Programmed cell death 6 (PDCD6), Canis lupus

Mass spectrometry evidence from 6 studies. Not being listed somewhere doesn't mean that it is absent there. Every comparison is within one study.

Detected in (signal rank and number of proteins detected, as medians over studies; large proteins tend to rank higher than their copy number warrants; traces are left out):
mammary tumor — no. 400 of 2000 (1 study)
endothelial colony-forming cells — no. 1100 of 7200 (1 study)
SI-6 cells (Canis lupus familiaris with Influenza A virus) — no. 630 of 1300 (1 study)
MDCK cells (Canis lupus familiaris with Influenza A virus) — no. 750 of 1300 (1 study)

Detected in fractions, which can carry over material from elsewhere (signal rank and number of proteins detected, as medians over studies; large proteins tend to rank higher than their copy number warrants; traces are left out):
dog uterine stromal cells, extracellular vesicles — no. 150 of 2200 (1 study)

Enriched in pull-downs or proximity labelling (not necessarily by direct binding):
streptavidin pull-downs of APEX2 proximity-labelled proteins from MDCK-II cells; Pals1-APEX2-EGFP (0 min) vs NES-APEX2 control: 4× (n=4)

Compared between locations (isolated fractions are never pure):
pooled cerebrospinal fluid from dogs; SEC fraction 3 vs SEC fraction 5: 8.6× higher (n=3)